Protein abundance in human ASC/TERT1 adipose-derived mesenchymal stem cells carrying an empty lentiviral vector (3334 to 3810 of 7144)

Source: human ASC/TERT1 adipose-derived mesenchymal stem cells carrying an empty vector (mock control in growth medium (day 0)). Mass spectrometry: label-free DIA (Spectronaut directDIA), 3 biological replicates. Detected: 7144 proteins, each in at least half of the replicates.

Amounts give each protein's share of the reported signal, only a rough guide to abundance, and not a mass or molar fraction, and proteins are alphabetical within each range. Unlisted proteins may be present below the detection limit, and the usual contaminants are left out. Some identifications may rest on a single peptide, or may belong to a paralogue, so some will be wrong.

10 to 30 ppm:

| Gene name | Accession |
| --- | --- |
| AAAS | Q9NRG9 |
| AASDHPPT | Q9NRN7 |
| ABCC1 | P33527 |
| ACADS | P16219 |
| ACOX2 | Q99424 |
| ADAM17 | P78536 |
| ADAMTS10 | Q9H324 |
| ADNP | Q9H2P0 |
| ADNP2 | Q6IQ32 |
| AGAP3 | Q96P47 |
| AGPAT5 | Q9NUQ2 |
| AGTRAP | Q6RW13 |
| AHCTF1 | Q8WYP5 |
| AKAP17A | Q02040 |
| AKT1 | P31749 |
| AMDHD2 | Q9Y303 |
| AMZ2 | Q86W34 |
| ANKMY2 | Q8IV38 |
| AP3M1 | Q9Y2T2 |
| APOBEC3F | Q8IUX4 |
| APOE | P02649 |
| APOO | Q9BUR5 |
| APOOL | Q6UXV4 |
| ARHGEF10 | O15013 |
| ARHGEF12 | Q9NZN5 |
| ARID1B | Q8NFD5 |
| ARL8A | Q96BM9 |
| ARLN | Q8WVX3 |
| ARMCX3 | Q9UH62 |
| ARMT1 | Q9H993 |
| ARSB | P15848 |
| ATE1 | O95260 |
| ATF7 | P17544 |
| ATG3 | Q9NT62 |
| ATM | Q13315 |
| ATP11C | Q8NB49 |
| ATP5MK | Q96IX5 |
| ATP5PF | P18859 |
| ATP6V1D | Q9Y5K8 |
| ATXN2 | Q99700 |
| B3GAT3 | O94766 |
| BABAM1 | Q9NWV8 |
| BCAS3 | Q9H6U6 |
| BCCIP | Q9P287 |
| BCL11A | Q9H165 |
| BCL2L13 | Q9BXK5 |
| BCO1 | Q9HAY6 |
| BECN1 | Q14457 |
| BET1L | Q9NYM9 |
| BRD1 | O95696 |
| BUD31 | P41223 |
| C1GALT1 | Q9NS00 |
| CA12 | O43570 |
| CALHM5 | Q8N5C1 |
| CAMKK2 | Q96RR4 |
| CARD16 | Q5EG05 |
| CARD19 | Q96LW7 |
| CARNMT1 | Q8N4J0 |
| CASP1 | P29466 |
| CASP3 | P42574 |
| CASP7 | P55210 |
| CBL | P22681 |
| CBS | P35520 |
| CCN1 | O00622 |
| CCN4 | O95388 |
| CD109 | Q6YHK3 |
| CD47 | Q08722 |
| CDC123 | O75794 |
| CDC16 | Q13042 |
| CDC40 | O60508 |
| CDK5RAP3 | Q96JB5 |
| CEMIP | Q8WUJ3 |
| CERCAM | Q5T4B2 |
| CFAP36 | Q96G28 |
| CGGBP1 | Q9UFW8 |
| CHCHD6 | Q9BRQ6 |
| CHCHD7 | Q9BUK0 |
| CHD2 | O14647 |
| CHRAC1 | Q9NRG0 |
| CLDN11 | O75508 |
| CLPB | Q9H078 |
| CLPTM1L | Q96KA5 |
| CMTM3 | Q96MX0 |
| CMTR1 | Q8N1G2 |
| COG1 | Q8WTW3 |
| COL4A2 | P08572 |
| COMMD8 | Q9NX08 |
| COPS7B | Q9H9Q2 |
| COQ7 | Q99807 |
| COX20 | Q5RI15 |
| COX6A1 | P12074 |
| COX7A2L | O14548 |
| CRELD1 | Q96HD1 |
| CRIP2 | P52943 |
| CRTC1 | Q6UUV9 |
| CSPG4 | Q6UVK1 |
| CTH | P32929 |
| CTTNBP2NL | Q9P2B4 |
| CUL9 | Q8IWT3 |
| CYBC1 | Q9BQA9 |
| CYP20A1 | Q6UW02 |
| DCAF16 | Q9NXF7 |
| DCAF8 | Q5TAQ9 |
| DCAKD | Q8WVC6 |
| DDA1 | Q9BW61 |
| DDX20 | Q9UHI6 |
| DDX24 | Q9GZR7 |
| DDX50 | Q9BQ39 |
| DGLUCY | Q7Z3D6 |
| DHX29 | Q7Z478 |
| DHX30 | Q7L2E3 |
| DHX33 | Q9H6R0 |
| DHX36 | Q9H2U1 |
| DIABLO | Q9NR28 |
| DIMT1 | Q9UNQ2 |
| DNAH8 | Q96JB1 |
| DNAJC1 | Q96KC8 |
| DNAJC9 | Q8WXX5 |
| DNTTIP2 | Q5QJE6 |
| DOK1 | Q99704 |
| DPF2 | Q92785 |
| DTX3L | Q8TDB6 |
| DUSP12 | Q9UNI6 |
| DUSP23 | Q9BVJ7 |
| EEFSEC | P57772 |
| EFL1 | Q7Z2Z2 |
| EFR3A | Q14156 |
| EGFR | P00533 |
| EHBP1L1 | Q8N3D4 |
| EHHADH | Q08426 |
| EIF1AD | Q8N9N8 |
| EIF2AK4 | Q9P2K8 |
| ELAC2 | Q9BQ52 |
| ELOA | Q14241 |
| EMC7 | Q9NPA0 |
| EMG1 | Q92979 |
| ENPEP | Q07075 |
| ENSA | O43768 |
| EP300 | Q09472 |
| EPC1 | Q9H2F5 |
| EPS8L2 | Q9H6S3 |
| ERCC3 | P19447 |
| ERI1 | Q8IV48 |
| EXOSC10 | Q01780 |
| EXOSC3 | Q9NQT5 |
| FADD | Q13158 |
| FAM20B | O75063 |
| FAM98A | Q8NCA5 |
| FAR1 | Q8WVX9 |
| FBLIM1 | Q8WUP2 |
| FBXO4 | Q9UKT5 |
| FCHO2 | Q0JRZ9 |
| FN3KRP | Q9HA64 |
| FXN | Q16595 |
| GABPA | Q06546 |
| GAK | O14976 |
| GALC | P54803 |
| GAMT | Q14353 |
| GATC | O43716 |
| GDAP2 | Q9NXN4 |
| GGACT | Q9BVM4 |
| GGPS1 | O95749 |
| GHITM | Q9H3K2 |
| GLA | P06280 |
| GNAI3 | P08754 |
| GNB1L | Q9BYB4 |
| GNG5 | P63218 |
| GOLIM4 | O00461 |
| GOSR1 | O95249 |
| GPKOW | Q92917 |
| GREM1 | O60565 |
| GRK2 | P25098 |
| GRWD1 | Q9BQ67 |
| GSK3A | P49840 |
| GTF2B | Q00403 |
| GTF2H5 | Q6ZYL4 |
| GTPBP1 | O00178 |
| GUSB | P08236 |
| HABP2 | Q14520 |
| HABP4 | Q5JVS0 |
| HDAC6 | Q9UBN7 |
| HECTD3 | Q5T447 |
| HELZ | P42694 |
| HEXIM1 | O94992 |
| HIKESHI | Q53FT3 |
| HINT3 | Q9NQE9 |
| HMGB1P1 | B2RPK0 |
| HMGCS1 | Q01581 |
| HOMER3 | Q9NSC5 |
| HPS3 | Q969F9 |
| HSPA14 | Q0VDF9 |
| HTATSF1 | O43719 |
| HTRA2 | O43464 |
| IFIH1 | Q9BYX4 |
| IGFBP7 | Q16270 |
| INPP1 | P49441 |
| INTS4 | Q96HW7 |
| IRF9 | Q00978 |
| IRGQ | Q8WZA9 |
| ISCU | Q9H1K1 |
| ISG20 | Q96AZ6 |
| ISOC2 | Q96AB3 |
| ITGB3 | P05106 |
| ITM2B | Q9Y287 |
| ITPRID2 | P28290 |
| JPT1 | Q9UK76 |
| KGD4 | P82909 |
| KIF13A | Q9H1H9 |
| KIF13B | Q9NQT8 |
| KIF1B | O60333 |
| KLHDC4 | Q8TBB5 |
| KLHL22 | Q53GT1 |
| KPNA1 | P52294 |
| LAMA5 | O15230 |
| LANCL2 | Q9NS86 |
| LARP4B | Q92615 |
| LARS2 | Q15031 |
| LDAH | Q9H6V9 |
| LDB2/LDB1 | O43679 |
| LDLR | P01130 |
| LMAN2L | Q9H0V9 |
| LMF2 | Q9BU23 |
| LPIN1 | Q14693 |
| LPIN3 | Q9BQK8 |
| LRBA | P50851 |
| LRCH3 | Q96II8 |
| LRSAM1 | Q6UWE0 |
| LSM14A | Q8ND56 |
| LSM5 | Q9Y4Y9 |
| MADD | Q8WXG6 |
| MAN1A1 | P33908 |
| MAN1B1 | Q9UKM7 |
| MAP1LC3A | Q9H492 |
| MAP2K4 | P45985 |
| MAPK9 | P45984 |
| MAPKAPK2 | P49137 |
| MAVS | Q7Z434 |
| MECP2 | P51608 |
| MECR | Q9BV79 |
| MED12 | Q93074 |
| MEPCE | Q7L2J0 |
| METTL14 | Q9HCE5 |
| MIA2 | Q96PC5 |
| MIOS | Q9NXC5 |
| MLF2 | Q15773 |
| MOB2 | Q70IA6 |
| MPHOSPH8 | Q99549 |
| MPZL1 | O95297 |
| MRGPRF | Q96AM1 |
| MRPL14 | Q6P1L8 |
| MRPL16 | Q9NX20 |
| MRPL21 | Q7Z2W9 |
| MRPL30 | Q8TCC3 |
| MRPL34 | Q9BQ48 |
| MRPL37 | Q9BZE1 |
| MRPL48 | Q96GC5 |
| MRPS16 | Q9Y3D3 |
| MRPS2 | Q9Y399 |
| MRPS21 | P82921 |
| MRPS31 | Q92665 |
| MSH6 | P52701 |
| MSRB2 | Q9Y3D2 |
| MTHFD2 | P13995 |
| MTOR | P42345 |
| MTR | Q99707 |
| MXRA5 | Q9NR99 |
| MYO18A | Q92614 |
| NAAA | Q02083 |
| NAB2 | Q15742 |
| NACC1 | Q96RE7 |
| NAT1 | P18440 |
| NCBP1 | Q09161 |
| NCBP3 | Q53F19 |
| NDUFA7 | O95182 |
| NDUFA9 | Q16795 |
| NDUFAF1 | Q9Y375 |
| NDUFB2 | O95178 |
| NDUFS4 | O43181 |
| NEFL | P07196 |
| NFKBIB | Q15653 |
| NGDN | Q8NEJ9 |
| NMES1 | Q9C002 |
| NOL6 | Q9H6R4 |
| NRBP2 | Q9NSY0 |
| NRP1 | O14786 |
| NSMAF | Q92636 |
| NT5DC3 | Q86UY8 |
| NUDT4B/NUDT4 | A0A024RBG1 |
| OAS2 | P29728 |
| OGT | O15294 |
| OSBPL6 | Q9BZF3 |
| OVCA2 | Q8WZ82 |
| P2RY2 | P41231 |
| PAAF1 | Q9BRP4 |
| PATL1 | Q86TB9 |
| PCLO | Q9Y6V0 |
| PDGFRA | P16234 |
| PDK1 | Q15118 |
| PDPK1 | O15530 |
| PECR | Q9BY49 |
| PEG10 | Q86TG7 |
| PEX14 | O75381 |
| PGM2L1 | Q6PCE3 |
| PHF1 | O43189 |
| PHKG2 | P15735 |
| PHYH | O14832 |
| PI4K2A | Q9BTU6 |
| PI4KAP1 | Q8N8J0 |
| PIGS | Q96S52 |
| PIK3CA | P42336 |
| PLCB3 | Q01970 |
| PLD1 | Q13393 |
| PMF1 | Q6P1K2 |
| POLR2G | P62487 |
| POLR2I | P36954 |
| POM121 | Q96HA1 |
| POTEF | A5A3E0 |
| PPFIA1 | Q13136 |
| PPP2R5A | Q15172 |
| PPP6R1 | Q9UPN7 |
| PPP6R2 | O75170 |
| PPWD1 | Q96BP3 |
| PREB | Q9HCU5 |
| PRKD2 | Q9BZL6 |
| PRKD3 | O94806 |
| PRODH2 | Q9UF12 |
| PRPF38B | Q5VTL8 |
| PSMG2 | Q969U7 |
| PSTPIP2 | Q9H939 |
| PTCD3 | Q96EY7 |
| PTPN14 | Q15678 |
| PUM3 | Q15397 |
| PUS7 | Q96PZ0 |
| PVR | P15151 |
| PXK | Q7Z7A4 |
| QRICH1 | Q2TAL8 |
| QSOX1 | O00391 |
| RAB12 | Q6IQ22 |
| RAB3D | O95716 |
| RAB8A | P61006 |
| RABEPK | Q7Z6M1 |
| RAC2 | P15153 |
| RANBP9 | Q96S59 |
| RBBP5 | Q15291 |
| RCC1L | Q96I51 |
| RCL1 | Q9Y2P8 |
| RFC5 | P40937 |
| RHPN2 | Q8IUC4 |
| RIOX1 | Q9H6W3 |
| RIPOR1 | Q6ZS17 |
| RNF114 | Q9Y508 |
| RPL21 | P46778 |
| RPS27A | P62979 |
| RRP15 | Q9Y3B9 |
| RTN1 | Q16799 |
| SAAL1 | Q96ER3 |
| SART1 | O43290 |
| SCARF2 | Q96GP6 |
| SCO2 | O43819 |
| SCYL2 | Q6P3W7 |
| SEC11A | P67812 |
| SEH1L | Q96EE3 |
| SEL1L | Q9UBV2 |
| SFT2D2 | O95562 |
| SH3D19 | Q5HYK7 |
| SHMT1 | P34896 |
| SIN3A | Q96ST3 |
| SLC16A2 | P36021 |
| SLC20A2 | Q08357 |
| SLC25A10 | Q9UBX3 |
| SLC25A13 | Q9UJS0 |
| SLC2A3 | P11169 |
| SLC7A6OS | Q96CW6 |
| SLFN14 | P0C7P3 |
| SMAD2 | Q15796 |
| SMAP | O00193 |
| SMAP2 | Q8WU79 |
| SMARCA2 | P51531 |
| SMG8 | Q8ND04 |
| SMNDC1 | O75940 |
| SNX29 | Q8TEQ0 |
| SRGAP1 | Q7Z6B7 |
| SRP19 | P09132 |
| SRR | Q9GZT4 |
| SRSF4 | Q08170 |
| STAM | Q92783 |
| STAU2 | Q9NUL3 |
| STK26 | Q9P289 |
| STON1 | Q9Y6Q2 |
| STRN | O43815 |
| STX8 | Q9UNK0 |
| SYNJ2BP | P57105 |
| SYNPO2 | Q9UMS6 |
| TACO1 | Q9BSH4 |
| TAP1 | Q03518 |
| TAP2 | Q03519 |
| TBC1D17 | Q9HA65 |
| TCAF2 | A6NFQ2 |
| TCEAL2 | Q9H3H9 |
| TCEAL3 | Q969E4 |
| TCF25 | Q9BQ70 |
| TERF2IP | Q9NYB0 |
| THADA | Q6YHU6 |
| THEMIS2 | Q5TEJ8 |
| THOC5 | Q13769 |
| TIA1 | P31483 |
| TIMM29 | Q9BSF4 |
| TK1 | P04183 |
| TLR9 | Q9NR96 |
| TM9SF2 | Q99805 |
| TMEM179B | Q7Z7N9 |
| TMEM181 | Q9P2C4 |
| TMEM184C | Q9NVA4 |
| TMEM232 | C9JQI7 |
| TMEM30A | Q9NV96 |
| TMLHE | Q9NVH6 |
| TOMM5 | Q8N4H5 |
| TOP2A | P11388 |
| TPRG1L | Q5T0D9 |
| TRAPPC10 | P48553 |
| TRAPPC9 | Q96Q05 |
| TRIM3 | O75382 |
| TRIM4 | Q9C037 |
| TRIM65 | Q6PJ69 |
| TRIP12 | Q14669 |
| TRIP13 | Q15645 |
| TSPAN9 | O75954 |
| TTC27 | Q6P3X3 |
| TTC39C | Q8N584 |
| TTC4 | O95801 |
| TTN | Q8WZ42 |
| TUBGCP3 | Q96CW5 |
| TXN2 | Q99757 |
| U2SURP | O15042 |
| UBAC1 | Q9BSL1 |
| UBE2O | Q9C0C9 |
| UBQLN4 | Q9NRR5 |
| UBR2 | Q8IWV8 |
| UBR7 | Q8N806 |
| UCHL1 | P09936 |
| UNC119B | A6NIH7 |
| UQCRQ | O14949 |
| URI1 | O94763 |
| URM1 | Q9BTM9 |
| USP28 | Q96RU2 |
| USP4 | Q13107 |
| USP8 | P40818 |
| UTP15 | Q8TED0 |
| UTP18 | Q9Y5J1 |
| UTP20 | O75691 |
| VAMP2 | P63027 |
| VCAN | P13611 |
| VIPAS39 | Q9H9C1 |
| VPS26B | Q4G0F5 |
| VPS33B | Q9H267 |
| VPS8 | Q8N3P4 |
| WASH6P | Q9NQA3 |
| WDR82 | Q6UXN9 |
| WRN | Q14191 |
| WRNIP1 | Q96S55 |
| WWP2 | O00308 |
| XIAP | P98170 |
| XPO4 | Q9C0E2 |
| YIF1B | Q5BJH7 |
| YIPF3 | Q9GZM5 |
| YY1 | P25490 |
| ZC3H13 | Q5T200 |
| ZC3H7A | Q8IWR0 |
| ZC3H7B | Q9UGR2 |
| ZC3HAV1L | Q96H79 |
| ZC3HC1 | Q86WB0 |
| ZCCHC8 | Q6NZY4 |
| ZFAND6 | Q6FIF0 |
| ZNF143 | P52747 |
| ZNF30 | P17039 |
| ZNF598 | Q86UK7 |
| ZW10 | O43264 |